# thiC – Phosphomethylpyrimidine synthase in Bacillus subtilis

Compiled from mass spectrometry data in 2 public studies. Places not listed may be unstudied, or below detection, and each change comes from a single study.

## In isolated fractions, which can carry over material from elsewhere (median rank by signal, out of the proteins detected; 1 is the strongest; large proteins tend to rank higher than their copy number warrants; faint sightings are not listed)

cultured cells, cytosol; #130 of 1100 (1 study)

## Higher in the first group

20 h vs 8 h of biofilm growth [pellicle biofilm of Bacillus subtilis NCIB 3610]: 13-fold (n=3)
32 h vs 8 h of biofilm growth [pellicle biofilm of Bacillus subtilis NCIB 3610]: 21-fold (n=3)